Title: ROCK1 Rho-associated protein kinase in Gallus gallus

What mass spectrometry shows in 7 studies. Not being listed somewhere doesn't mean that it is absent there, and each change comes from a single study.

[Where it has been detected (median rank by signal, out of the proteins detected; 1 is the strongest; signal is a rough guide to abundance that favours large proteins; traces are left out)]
  bursa of Fabricius (Gallus gallus with Reticuloendotheliosis virus); #440 of 5600 (1 study)
  DT40 cells; #1200 of 5100 (2 studies, 860 to 1600)
  embryonic fibroblasts; #1400 of 2300 (1 study)
  midbrain; #2400 of 5800 (1 study)
  liver; #2500 of 5300 (1 study)
  chondrogenic micromass culture; #2700 of 5900 (1 study)

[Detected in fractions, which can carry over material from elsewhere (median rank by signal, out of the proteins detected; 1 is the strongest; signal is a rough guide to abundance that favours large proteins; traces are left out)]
  DT40 cells, chromatin; #830 of 4200 (1 study)

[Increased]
  day 15 vs day 1 of chondrogenic culture [chondrogenic micromass cultures from chicken embryonic limb bud chondroprogenitor cells]: 2.3-fold (n=3)
  day 6 vs day 1 of chondrogenic culture [chondrogenic micromass cultures from chicken embryonic limb bud chondroprogenitor cells]: 1.9-fold (n=3)